## ned-8 (Ubiquitin-like protein NEDD8), Caenorhabditis elegans

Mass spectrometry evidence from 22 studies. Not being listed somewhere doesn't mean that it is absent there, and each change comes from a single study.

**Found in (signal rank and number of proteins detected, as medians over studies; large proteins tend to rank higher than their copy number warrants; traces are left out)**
• embryo; no. 670 of 1900 (1 study)
• whole body; no. 1200 of 5100 (7 studies, 230 to 2900)
• L4 larva; no. 1300 of 6000 (1 study)
• young adult; no. 1200 of 3000 (2 studies, 670 to 1800)
• whole organism; no. 1600 of 4100 (6 studies, 440 to 2200)
• intestine; no. 1200 of 2100 (1 study)
• gonad; no. 1400 of 2500 (1 study)
• whole animal; no. 2000 of 4300 (3 studies, 1400 to 2000)
• dauer larva; no. 1900 of 3100 (1 study)
• larva; no. 2300 of 3300 (1 study)

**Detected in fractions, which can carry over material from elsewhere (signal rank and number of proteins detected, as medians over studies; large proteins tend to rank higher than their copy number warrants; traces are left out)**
• whole-animal lysate, soluble fraction; no. 910 of 4000 (1 study)

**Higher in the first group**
• single whole adult Caenorhabditis elegans worms | adult day 10 vs adult day 1 | 2x (n=10)
• single whole adult Caenorhabditis elegans worms | adult day 5 vs adult day 1 | 2.6x (n=11)
• whole adult C. elegans worms | day 5 vs day 1 of adulthood, wild type | 2.3x (n=4)
• whole adult C. elegans worms | day 15 vs day 1 of adulthood, wild type | 2x (n=4)
• whole adult C. elegans worms | daf-2(e1370) vs wild type, both at day 15 of adulthood | 1.5x (n=4)
• whole day 5 adult Caenorhabditis elegans worms | rpn-6 RNAi vs empty vector RNAi | 2.2x (n=3)

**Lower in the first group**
• young adult Caenorhabditis elegans worms | vhl-1(ok161) mutant vs wild type | 3.1x (n=3)
• whole wild-type Caenorhabditis elegans worms grown on E. coli | metformin (100 mM) vs untreated, in wild-type worms | 1.6x (n=3)

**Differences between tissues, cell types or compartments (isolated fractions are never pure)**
• Caenorhabditis elegans | gonad vs intestine | 3.7x higher (n=3)